# Proteins of human olfactory bulb tissue from autopsies (1 to 334 of 3344)

Olfactory bulbs were removed at rapid autopsy from patients who died with COVID-19 and from control autopsies, and their proteins were measured by label-free mass spectrometry. The olfactory bulb is the first relay station of the smell pathway in the forebrain; it receives axons of olfactory sensory neurons from the nasal mucosa, and it has been discussed as a possible route by which viruses could reach the brain.

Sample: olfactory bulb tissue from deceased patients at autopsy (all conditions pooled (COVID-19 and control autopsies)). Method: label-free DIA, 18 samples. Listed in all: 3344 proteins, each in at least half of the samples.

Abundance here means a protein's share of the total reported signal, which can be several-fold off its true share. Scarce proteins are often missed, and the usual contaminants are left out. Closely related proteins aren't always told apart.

Rank,Symbol,Accession,Protein,Share (%),Found in
1,GFAP,P14136,Glial fibrillary acidic protein,21,18/18
2,PLP1,P60201,Myelin proteolipid protein,4.1,18/18
3,GAPDH,P04406,Glyceraldehyde-3-phosphate dehydrogenase,3.5,18/18
4,POTEF/ACTB/ACTA2/…,A5A3E0,POTE ankyrin domain family member F,3.2,18/18
5,H2BC12L,P57053,Histone H2B type F-S,2.5,18/18
6,ACTB/ACTG1,P60709,"Actin, cytoplasmic 1",1.5,15/18
7,TUBA1C,Q9BQE3,Tubulin alpha-1C chain,1.4,18/18
8,COL1A1,P02452,Collagen alpha-1(I) chain,1.1,18/18
9,DPYSL2,Q16555,Dihydropyrimidinase-related protein 2,0.94,18/18
10,COL1A2,P08123,Collagen alpha-2(I) chain,0.91,18/18
11,TUBB4A/TUBB/TUBB4B/…,P04350,Tubulin beta-4A chain,0.91,18/18
12,PKM,P14618,Pyruvate kinase PKM,0.9,18/18
13,CNP,P09543,"2',3'-cyclic-nucleotide 3'-phosphodiesterase",0.87,18/18
14,H4C1,P62805,Histone H4,0.83,18/18
15,VIM,P08670,Vimentin,0.83,18/18
16,SLC25A5/SLC25A4/SLC25A6,P05141,ADP/ATP translocase 2,0.71,18/18
17,MBP,P02686,Myelin basic protein,0.7,18/18
18,H1-2,P16403,Histone H1.2,0.67,18/18
19,HBB,P68871,Hemoglobin subunit beta,0.62,18/18
20,ACTBL2,Q562R1,Beta-actin-like protein 2,0.59,18/18
21,EEF1A2,Q05639,Elongation factor 1-alpha 2,0.55,18/18
22,ALB,P02768,Albumin,0.5,18/18
23,CKB,P12277,Creatine kinase B-type,0.49,18/18
24,ENO1,P06733,Alpha-enolase,0.49,18/18
25,CLDN11,O75508,Claudin-11,0.46,18/18
26,HBA1,P69905,Hemoglobin subunit alpha,0.45,18/18
27,VCAN,P13611,Versican core protein,0.43,18/18
28,PEBP1,P30086,Phosphatidylethanolamine-binding protein 1,0.43,18/18
29,H2AX/H2AC21,P16104,Histone H2AX,0.42,18/18
30,YWHAE,P62258,14-3-3 protein epsilon,0.42,18/18
31,GNAO1,P09471,Guanine nucleotide-binding protein G(o) subunit alpha,0.41,18/18
32,LDHB,P07195,L-lactate dehydrogenase B chain,0.41,18/18
33,YWHAZ,P63104,14-3-3 protein zeta/delta,0.4,18/18
34,HBD/HBB,P02042,Hemoglobin subunit delta,0.36,18/18
35,MDH1,P40925,"Malate dehydrogenase, cytoplasmic",0.35,18/18
36,TUBB2A/TUBB2B,Q13885,Tubulin beta-2A chain,0.35,18/18
37,NCAM1,P13591,Neural cell adhesion molecule 1,0.29,18/18
38,PRDX1,Q06830,Peroxiredoxin-1,0.27,18/18
39,ALDOA,P04075,Fructose-bisphosphate aldolase A,0.27,18/18
40,H1-0,P07305,Histone H1.0,0.26,18/18
41,PRDX2,P32119,Peroxiredoxin-2,0.26,18/18
42,SLC25A3,Q00325,Solute carrier family 25 member 3,0.25,18/18
43,ATP5F1A,P25705,"ATP synthase F(1) complex subunit alpha, mitochondrial",0.24,18/18
44,MAOB,P27338,Amine oxidase [flavin-containing] B,0.24,18/18
45,ARF3/ARF1,P61204,ADP-ribosylation factor 3,0.23,18/18
46,ATP5F1B,P06576,"ATP synthase F(1) complex subunit beta, mitochondrial",0.22,18/18
47,YWHAG,P61981,14-3-3 protein gamma,0.22,18/18
48,FABP7,O15540,"Fatty acid-binding protein, brain",0.21,18/18
49,SPTBN1,Q01082,"Spectrin beta chain, non-erythrocytic 1",0.21,18/18
50,PRDX6,P30041,Peroxiredoxin-6,0.2,18/18
51,ANXA5,P08758,Annexin A5,0.2,18/18
52,GJA1,P17302,Gap junction alpha-1 protein,0.2,18/18
53,ANXA2,P07355,Annexin A2,0.19,18/18
54,HSPA8,P11142,Heat shock cognate 71 kDa protein,0.19,18/18
55,IGHG1,P01857,Immunoglobulin heavy constant gamma 1,0.18,18/18
56,BASP1,P80723,Brain acid soluble protein 1,0.18,18/18
57,TUBA4A,P68366,Tubulin alpha-4A chain,0.18,18/18
58,SEPTIN7,Q16181,Septin-7,0.18,18/18
59,ATP1A3,P13637,Sodium/potassium-transporting ATPase subunit alpha-3,0.17,18/18
60,GDI1,P31150,Rab GDP dissociation inhibitor alpha,0.17,18/18
61,GSN,P06396,Gelsolin,0.17,18/18
62,MAP1B,P46821,Microtubule-associated protein 1B,0.17,18/18
63,ATP1A2,P50993,Sodium/potassium-transporting ATPase subunit alpha-2,0.16,18/18
64,NEFL,P07196,Neurofilament light polypeptide,0.16,18/18
65,GPI,P06744,Glucose-6-phosphate isomerase,0.16,18/18
66,HSP90AA1,P07900,Heat shock protein HSP 90-alpha,0.16,18/18
67,ALDOC,P09972,Fructose-bisphosphate aldolase C,0.16,18/18
68,LDHA,P00338,L-lactate dehydrogenase A chain,0.16,18/18
69,UBA52,P62987,Ubiquitin-ribosomal protein eL40 fusion protein,0.16,18/18
70,TUBB,P07437,Tubulin beta chain,0.16,18/18
71,PLEC,Q15149,Plectin,0.16,18/18
72,ATP6V1A,P38606,V-type proton ATPase catalytic subunit A,0.16,18/18
73,YWHAB,P31946,14-3-3 protein beta/alpha,0.15,18/18
74,MT-CO2,P00403,Cytochrome c oxidase subunit 2,0.15,18/18
75,TKT,P29401,Transketolase,0.15,18/18
76,CD47,Q08722,Leukocyte surface antigen CD47,0.15,18/18
77,VDAC2,P45880,Non-selective voltage-gated ion channel VDAC2,0.15,18/18
78,HK1,P19367,Hexokinase-1,0.14,18/18
79,GLUD1,P00367,"Glutamate dehydrogenase 1, mitochondrial",0.14,18/18
80,GPM6A,P51674,Neuronal membrane glycoprotein M6-a,0.14,18/18
81,TPI1,P60174,Triosephosphate isomerase,0.14,18/18
82,CNTN1,Q12860,Contactin-1,0.14,18/18
83,ADH5,P11766,Alcohol dehydrogenase class-3,0.13,18/18
84,CD9,P21926,CD9 antigen,0.13,18/18
85,SYT1,P21579,Synaptotagmin-1,0.13,18/18
86,HSP90AB1,P08238,Heat shock protein HSP 90-beta,0.13,18/18
87,RAP1B/RAP1A,P61224,Ras-related protein Rap-1b,0.13,18/18
88,PTPRZ1,P23471,Receptor-type tyrosine-protein phosphatase zeta,0.13,18/18
89,S100A6,P06703,Protein S100-A6,0.13,18/18
90,KBTBD11,O94819,Kelch repeat and BTB domain-containing protein 11,0.13,18/18
91,DPYSL3,Q14195,Dihydropyrimidinase-related protein 3,0.13,18/18
92,RHOC/RHOA,P08134,Rho-related GTP-binding protein RhoC,0.13,18/18
93,COTL1,Q14019,Coactosin-like protein,0.13,18/18
94,GNB1,P62873,Guanine nucleotide-binding protein G(I)/G(S)/G(T) subunit beta-1,0.13,16/18
95,STXBP1,P61764,Syntaxin-binding protein 1,0.12,18/18
96,RTN3,O95197,Reticulon-3,0.12,18/18
97,GPM6B,Q13491,Neuronal membrane glycoprotein M6-b,0.12,18/18
98,MOBP,Q13875,Myelin-associated oligodendrocyte basic protein,0.12,18/18
99,SYP,P08247,Synaptophysin,0.12,18/18
100,H2BC17,P23527,Histone H2B type 1-O,0.12,18/18
101,MOG,Q16653,Myelin-oligodendrocyte glycoprotein,0.12,18/18
102,ATP1B1,P05026,Sodium/potassium-transporting ATPase subunit beta-1,0.12,18/18
103,ATP1A1,P05023,Sodium/potassium-transporting ATPase subunit alpha-1,0.12,18/18
104,AQP4,P55087,Aquaporin-4,0.12,18/18
105,SLC1A2,P43004,Excitatory amino acid transporter 2,0.11,18/18
106,UCHL1,P09936,Ubiquitin carboxyl-terminal hydrolase isozyme L1,0.11,18/18
107,EPPK1/PLEC,P58107,Epiplakin,0.11,18/18
108,GOT2,P00505,"Aspartate aminotransferase, mitochondrial",0.11,18/18
109,PGK1,P00558,Phosphoglycerate kinase 1,0.11,18/18
110,ANXA6,P08133,Annexin A6,0.11,18/18
111,ALDH6A1,Q02252,"Methylmalonate-semialdehyde/malonate-semialdehyde dehydrogenase [acylating], mitochondrial",0.11,18/18
112,SLC1A3,P43003,Excitatory amino acid transporter 1,0.11,18/18
113,EEF1A1/EEF1A1P5,P68104,Elongation factor 1-alpha 1,0.11,18/18
114,SPTAN1,Q13813,"Spectrin alpha chain, non-erythrocytic 1",0.1,18/18
115,HEPACAM,Q14CZ8,Hepatic and glial cell adhesion molecule,0.1,18/18
116,QDPR,P09417,Dihydropteridine reductase,0.1,18/18
117,RAN,P62826,GTP-binding nuclear protein Ran,0.1,18/18
118,TNR,Q92752,Tenascin-R,0.1,18/18
119,CD59,P13987,CD59 glycoprotein,0.1,18/18
120,CRMP1,Q14194,Dihydropyrimidinase-related protein 1,0.1,18/18
121,VDAC1,P21796,Non-selective voltage-gated ion channel VDAC1,0.099,18/18
122,PADI2,Q9Y2J8,Protein-arginine deiminase type-2,0.099,18/18
123,MARCKS,P29966,Myristoylated alanine-rich C-kinase substrate,0.096,18/18
124,UQCRFS1,P47985,"Cytochrome b-c1 complex subunit Rieske, mitochondrial",0.093,18/18
125,PPIA,P62937,Peptidyl-prolyl cis-trans isomerase A,0.093,18/18
126,PGAM1,P18669,Phosphoglycerate mutase 1,0.091,18/18
127,TPM3,P06753,Tropomyosin alpha-3 chain,0.09,18/18
128,MDH2,P40926,"Malate dehydrogenase, mitochondrial",0.09,18/18
129,YWHAH,Q04917,14-3-3 protein eta,0.09,18/18
130,HSPD1,P10809,"60 kDa heat shock protein, mitochondrial",0.09,18/18
131,PGAM2/PGAM1,P15259,Phosphoglycerate mutase 2,0.09,18/18
132,FHL1,Q13642,Four and a half LIM domains protein 1,0.089,18/18
133,HMGN3,Q15651,High mobility group nucleosome-binding domain-containing protein 3,0.089,18/18
134,RAB11B,Q15907,Ras-related protein Rab-11B,0.088,18/18
135,ATP5MF,P56134,"ATP synthase F(0) complex subunit f, mitochondrial",0.087,18/18
136,SCRN1,Q12765,Secernin-1,0.087,18/18
137,WDR1,O75083,WD repeat-containing protein 1,0.087,18/18
138,YWHAQ,P27348,14-3-3 protein theta,0.087,18/18
139,TUFM,P49411,"Elongation factor Tu, mitochondrial",0.086,18/18
140,INA,Q16352,Alpha-internexin,0.085,18/18
141,CLTC,Q00610,Clathrin heavy chain 1,0.084,18/18
142,IDH2,P48735,"Isocitrate dehydrogenase [NADP], mitochondrial",0.084,18/18
143,PFN2,P35080,Profilin-2,0.084,18/18
144,CBR1,P16152,Carbonyl reductase [NADPH] 1,0.084,18/18
145,SEPTIN2,Q15019,Septin-2,0.084,18/18
146,ATP5F1C,P36542,"ATP synthase F(1) complex subunit gamma, mitochondrial",0.083,18/18
147,NEFM,P07197,Neurofilament medium polypeptide,0.083,18/18
148,MAPK1,P28482,Mitogen-activated protein kinase 1,0.083,18/18
149,ALDH2,P05091,"Aldehyde dehydrogenase, mitochondrial",0.083,18/18
150,TUBB3,Q13509,Tubulin beta-3 chain,0.083,18/18
151,AKR1B1,P15121,Aldo-keto reductase family 1 member B1,0.083,18/18
152,CTSD,P07339,Cathepsin D,0.082,18/18
153,PFKM,P08237,"ATP-dependent 6-phosphofructokinase, muscle type",0.082,18/18
154,CNDP2,Q96KP4,Cytosolic non-specific dipeptidase,0.082,18/18
155,CAMK2A,Q9UQM7,Calcium/calmodulin-dependent protein kinase type II subunit alpha,0.082,18/18
156,LMNA,P02545,Prelamin-A/C,0.081,18/18
157,SERPINA3,P01011,Alpha-1-antichymotrypsin,0.081,18/18
158,GOT1,P17174,"Aspartate aminotransferase, cytoplasmic",0.08,18/18
159,AK1,P00568,Adenylate kinase isoenzyme 1,0.08,18/18
160,SELENBP1,Q13228,Methanethiol oxidase,0.08,18/18
161,RAB7A,P51149,Ras-related protein Rab-7a,0.079,18/18
162,SEPTIN11,Q9NVA2,Septin-11,0.079,18/18
163,GSTO1,P78417,Glutathione S-transferase omega-1,0.079,18/18
164,PSAT1,Q9Y617,Phosphoserine aminotransferase,0.078,18/18
165,CSRP1,P21291,Cysteine and glycine-rich protein 1,0.078,18/18
166,AP2M1,Q96CW1,AP-2 complex subunit mu,0.078,18/18
167,ENO2,P09104,Gamma-enolase,0.077,18/18
168,RAB3A,P20336,Ras-related protein Rab-3A,0.075,18/18
169,PYGB,P11216,"Glycogen phosphorylase, brain form",0.075,18/18
170,SOD1,P00441,Superoxide dismutase [Cu-Zn],0.074,18/18
171,BCAN,Q96GW7,Brevican core protein,0.074,18/18
172,ACO2,Q99798,"Aconitate hydratase, mitochondrial",0.073,18/18
173,HNRNPC,P07910,Heterogeneous nuclear ribonucleoproteins C1/C2,0.073,18/18
174,RTN4,Q9NQC3,Reticulon-4,0.072,18/18
175,PFN1,P07737,Profilin-1,0.072,18/18
176,TALDO1,P37837,Transaldolase,0.072,18/18
177,HSPA5,P11021,Endoplasmic reticulum chaperone BiP,0.072,18/18
178,VAT1,Q99536,Synaptic vesicle membrane protein VAT-1 homolog,0.071,18/18
179,HP,P00738,Haptoglobin,0.07,18/18
180,ALDH9A1,P49189,4-trimethylaminobutyraldehyde dehydrogenase,0.07,18/18
181,STOM,P27105,Stomatin,0.07,18/18
182,HSPA1A/HSPA1B,P0DMV8,Heat shock 70 kDa protein 1A,0.069,18/18
183,NTM,Q9P121,Neurotrimin,0.069,18/18
184,PHGDH,O43175,D-3-phosphoglycerate dehydrogenase,0.069,18/18
185,GYG1,P46976,Glycogenin-1,0.068,18/18
186,EZR,P15311,Ezrin,0.068,18/18
187,PRDX5,P30044,"Peroxiredoxin-5, mitochondrial",0.068,18/18
188,ALDH7A1,P49419,Alpha-aminoadipic semialdehyde dehydrogenase,0.067,18/18
189,ADD1,P35611,Alpha-adducin,0.067,18/18
190,CA2,P00918,Carbonic anhydrase 2,0.067,18/18
191,RTN1,Q16799,Reticulon-1,0.067,18/18
192,CEND1,Q8N111,Cell cycle exit and neuronal differentiation protein 1,0.067,18/18
193,PARK7,Q99497,Parkinson disease protein 7,0.066,18/18
194,BSG,P35613,Basigin,0.066,18/18
195,ARHGDIA,P52565,Rho GDP-dissociation inhibitor 1,0.066,18/18
196,NUCKS1,Q9H1E3,Nuclear ubiquitous casein and cyclin-dependent kinase substrate 1,0.066,18/18
197,PGM1,P36871,Phosphoglucomutase-1,0.066,18/18
198,SLC44A2,Q8IWA5,Choline transporter-like protein 2,0.064,18/18
199,ATP6V1B2,P21281,"V-type proton ATPase subunit B, brain isoform",0.064,18/18
200,ATP1B2,P14415,Sodium/potassium-transporting ATPase subunit beta-2,0.064,18/18
201,ACOT7,O00154,Cytosolic acyl coenzyme A thioester hydrolase,0.063,17/18
202,NDRG2,Q9UN36,Protein NDRG2,0.063,18/18
203,IGHA1,P01876,Immunoglobulin heavy constant alpha 1,0.063,18/18
204,MSN,P26038,Moesin,0.063,18/18
205,NFASC,O94856,Neurofascin,0.063,18/18
206,SSBP1,Q04837,"Single-stranded DNA-binding protein, mitochondrial",0.062,18/18
207,HMGB1,P09429,High mobility group protein B1,0.061,18/18
208,HSPA2,P54652,Heat shock-related 70 kDa protein 2,0.061,18/18
209,CALR,P27797,Calreticulin,0.061,18/18
210,DDAH1,O94760,"N(G),N(G)-dimethylarginine dimethylaminohydrolase 1",0.061,18/18
211,AHCYL1/AHCYL2,O43865,S-adenosylhomocysteine hydrolase-like protein 1,0.061,18/18
212,EEF2,P13639,Elongation factor 2,0.061,18/18
213,CADM2,Q8N3J6,Cell adhesion molecule 2,0.061,18/18
214,PRKCA,P17252,Protein kinase C alpha type,0.06,18/18
215,PLPP3,O14495,Phospholipid phosphatase 3,0.06,18/18
216,HADHB,P55084,"Trifunctional enzyme subunit beta, mitochondrial",0.059,18/18
217,EPB41L3,Q9Y2J2,Band 4.1-like protein 3,0.059,18/18
218,DYNC1H1,Q14204,Cytoplasmic dynein 1 heavy chain 1,0.059,18/18
219,SORD,Q00796,Sorbitol dehydrogenase,0.059,18/18
220,MACROH2A1,O75367,Core histone macro-H2A.1,0.059,18/18
221,BDH2,Q9BUT1,Dehydrogenase/reductase SDR family member 6,0.056,18/18
222,CA1,P00915,Carbonic anhydrase 1,0.056,18/18
223,IGKC,P01834,Immunoglobulin kappa constant,0.056,18/18
224,PGD,P52209,"6-phosphogluconate dehydrogenase, decarboxylating",0.056,18/18
225,PPIB,P23284,Peptidyl-prolyl cis-trans isomerase B,0.056,18/18
226,PDIA3,P30101,Protein disulfide-isomerase A3,0.056,18/18
227,VDAC3,Q9Y277,Non-selective voltage-gated ion channel VDAC3,0.055,18/18
228,MAP2K1,Q02750,Dual specificity mitogen-activated protein kinase kinase 1,0.055,18/18
229,PYGM,P11217,"Glycogen phosphorylase, muscle form",0.055,18/18
230,EPB41L2,O43491,Band 4.1-like protein 2,0.055,18/18
231,NME1/NME2,P15531,Nucleoside diphosphate kinase A,0.055,18/18
232,FSCN1,Q16658,Fascin,0.055,18/18
233,HAPLN2,Q9GZV7,Hyaluronan and proteoglycan link protein 2,0.055,18/18
234,LSAMP,Q13449,Limbic system-associated membrane protein,0.054,18/18
235,CDC42,P60953,Cell division control protein 42 homolog,0.054,18/18
236,GSTM3,P21266,Glutathione S-transferase Mu 3,0.054,18/18
237,COL3A1,P02461,Collagen alpha-1(III) chain,0.054,18/18
238,DPYSL5,Q9BPU6,Dihydropyrimidinase-related protein 5,0.054,18/18
239,PMP2,P02689,Myelin P2 protein,0.053,18/18
240,NSF,P46459,Vesicle-fusing ATPase,0.053,18/18
241,LHPP,Q9H008,Phospholysine phosphohistidine inorganic pyrophosphate phosphatase,0.053,18/18
242,RAB5C,P51148,Ras-related protein Rab-5C,0.053,18/18
243,SEPTIN8,Q92599,Septin-8,0.053,18/18
244,PFKP,Q01813,"ATP-dependent 6-phosphofructokinase, platelet type",0.053,18/18
245,MIF,P14174,Macrophage migration inhibitory factor,0.053,17/18
246,RAB1A,P62820,Ras-related protein Rab-1A,0.052,18/18
247,ABAT,P80404,"4-aminobutyrate aminotransferase, mitochondrial",0.052,18/18
248,RPS25,P62851,Small ribosomal subunit protein eS25,0.052,18/18
249,SLC4A4,Q9Y6R1,Electrogenic sodium bicarbonate cotransporter 1,0.052,18/18
250,VAMP2/VAMP3,P63027,Vesicle-associated membrane protein 2,0.05,18/18
251,CS,O75390,"Citrate synthase, mitochondrial",0.05,18/18
252,SYNGR3,O43761,Synaptogyrin-3,0.05,18/18
253,RAB6A,P20340,Ras-related protein Rab-6A,0.05,18/18
254,SV2A,Q7L0J3,Synaptic vesicle glycoprotein 2A,0.049,18/18
255,CRYM,Q14894,Ketimine reductase mu-crystallin,0.049,18/18
256,SNAP25,P60880,Synaptosomal-associated protein 25,0.049,18/18
257,CCT4,P50991,T-complex protein 1 subunit delta,0.049,18/18
258,DPYSL4,O14531,Dihydropyrimidinase-related protein 4,0.049,18/18
259,ACYP2,P14621,Acylphosphatase-2,0.048,18/18
260,GDI2,P50395,Rab GDP dissociation inhibitor beta,0.048,18/18
261,RAB5B,P61020,Ras-related protein Rab-5B,0.048,18/18
262,SIPA1,Q96FS4,Signal-induced proliferation-associated protein 1,0.048,18/18
263,SLC25A11,Q02978,Mitochondrial 2-oxoglutarate/malate carrier protein,0.048,18/18
264,ATP5MG,O75964,"ATP synthase F(0) complex subunit g, mitochondrial",0.048,18/18
265,GAP43,P17677,Neuromodulin,0.048,18/18
266,ARPC4,P59998,Actin-related protein 2/3 complex subunit 4,0.047,18/18
267,CAPZB,P47756,F-actin-capping protein subunit beta,0.047,18/18
268,SERPINA1,P01009,Alpha-1-antitrypsin,0.047,18/18
269,RAB14,P61106,Ras-related protein Rab-14,0.047,18/18
270,ATP2A2,P16615,Sarcoplasmic/endoplasmic reticulum calcium ATPase 2,0.047,18/18
271,HADHA,P40939,"Trifunctional enzyme subunit alpha, mitochondrial",0.047,18/18
272,DLD,P09622,"Dihydrolipoyl dehydrogenase, mitochondrial",0.047,18/18
273,NPTN,Q9Y639,Neuroplastin,0.046,18/18
274,CRYL1,Q9Y2S2,Lambda-crystallin homolog,0.046,18/18
275,RPL8,P62917,Large ribosomal subunit protein uL2,0.046,18/18
276,SYN1,P17600,Synapsin-1,0.046,18/18
277,COX4I1,P13073,"Cytochrome c oxidase subunit 4 isoform 1, mitochondrial",0.046,18/18
278,FABP3,P05413,"Fatty acid-binding protein, heart",0.046,18/18
279,PTGDS,P41222,Prostaglandin-H2 D-isomerase,0.046,18/18
280,GNAI2,P04899,Guanine nucleotide-binding protein G(i) subunit alpha-2,0.046,18/18
281,CORO1A,P31146,Coronin-1A,0.045,18/18
282,AP2B1,P63010,AP-2 complex subunit beta,0.045,18/18
283,GNAI1,P63096,Guanine nucleotide-binding protein G(i) subunit alpha-1,0.045,18/18
284,RPS8,P62241,Small ribosomal subunit protein eS8,0.045,18/18
285,CPNE6,O95741,Copine-6,0.045,18/18
286,SIRPA,P78324,Tyrosine-protein phosphatase non-receptor type substrate 1,0.044,18/18
287,CCT8,P50990,T-complex protein 1 subunit theta,0.044,18/18
288,HADH,Q16836,"Hydroxyacyl-coenzyme A dehydrogenase, mitochondrial",0.044,18/18
289,SNTA1,Q13424,Alpha-1-syntrophin,0.044,18/18
290,FABP5,Q01469,Fatty acid-binding protein 5,0.044,18/18
291,HNRNPU,Q00839,Heterogeneous nuclear ribonucleoprotein U,0.044,18/18
292,COL4A2,P08572,Collagen alpha-2(IV) chain,0.044,18/18
293,HSP90B1,P14625,Endoplasmin,0.044,18/18
294,TUBB6,Q9BUF5,Tubulin beta-6 chain,0.044,18/18
295,VCP,P55072,Transitional endoplasmic reticulum ATPase,0.044,18/18
296,LGALS1,P09382,Galectin-1,0.044,18/18
297,THY1,P04216,Thy-1 membrane glycoprotein,0.044,18/18
298,CYB5R3,P00387,NADH-cytochrome b5 reductase 3,0.043,18/18
299,RPS6,P62753,Small ribosomal subunit protein eS6,0.043,18/18
300,SUCLA2,Q9P2R7,"Succinate--CoA ligase [ADP-forming] subunit beta, mitochondrial",0.043,18/18
301,MLC1,Q15049,Membrane protein MLC1,0.043,18/18
302,RAC1,P63000,Ras-related C3 botulinum toxin substrate 1,0.043,18/18
303,PDXK,O00764,Pyridoxal kinase,0.043,18/18
304,PPP2R1A,P30153,Serine/threonine-protein phosphatase 2A 65 kDa regulatory subunit A alpha isoform,0.042,18/18
305,ARL8A/ARL8B,Q96BM9,ADP-ribosylation factor-like protein 8A,0.042,17/18
306,UQCRC1,P31930,"Cytochrome b-c1 complex subunit 1, mitochondrial",0.042,18/18
307,CAPZA2,P47755,F-actin-capping protein subunit alpha-2,0.042,18/18
308,ACTR1B/ACTR1A,P42025,Beta-centractin,0.042,18/18
309,MAG,P20916,Myelin-associated glycoprotein,0.042,18/18
310,NCL,P19338,Nucleolin,0.041,18/18
311,RPS9,P46781,Small ribosomal subunit protein uS4,0.041,18/18
312,RPL7,P18124,Large ribosomal subunit protein uL30,0.041,18/18
313,HSPE1,P61604,"10 kDa heat shock protein, mitochondrial",0.041,18/18
314,SUCLG1,P53597,"Succinate--CoA ligase [ADP/GDP-forming] subunit alpha, mitochondrial",0.041,18/18
315,IMPA1,P29218,Inositol monophosphatase 1,0.041,18/18
316,NDUFA4,O00483,Cytochrome c oxidase subunit NDUFA4,0.041,18/18
317,PEA15,Q15121,Astrocytic phosphoprotein PEA-15,0.041,18/18
318,OTUB1,Q96FW1,Ubiquitin thioesterase OTUB1,0.041,18/18
319,GLUL,P15104,Glutamine synthetase,0.041,18/18
320,CANX,P27824,Calnexin,0.04,18/18
321,ARHGDIB,P52566,Rho GDP-dissociation inhibitor 2,0.04,18/18
322,STX1B,P61266,Syntaxin-1B,0.04,18/18
323,AQP1,P29972,Aquaporin-1,0.04,18/18
324,SEPTIN9,Q9UHD8,Septin-9,0.039,18/18
325,MAP1LC3A,Q9H492,Microtubule-associated protein 1 light chain 3 alpha,0.039,17/18
326,RPS26,P62854,Small ribosomal subunit protein eS26,0.039,18/18
327,NAPB,Q9H115,Beta-soluble NSF attachment protein,0.039,18/18
328,TTYH1,Q9H313,Protein tweety homolog 1,0.039,18/18
329,CADM4,Q8NFZ8,Cell adhesion molecule 4,0.039,18/18
330,MAPK3,P27361,Mitogen-activated protein kinase 3,0.039,18/18
331,GATD3,P0DPI2,"Glutamine amidotransferase-like class 1 domain-containing protein 3, mitochondrial",0.039,18/18
332,SRI,P30626,Sorcin,0.039,18/18
333,ADD3,Q9UEY8,Gamma-adducin,0.038,18/18
334,PHB2,Q99623,Prohibitin-2,0.038,18/18

GFAP is by far the most abundant protein, and myelin proteins (PLP1, CNP, MBP, CLDN11) and neural proteins such as NCAM1 and DPYSL2 are prominent. Collagen I chains and vimentin point to the connective tissue of the meninges that surround the bulb. Hemoglobin and albumin come from blood in the unperfused tissue.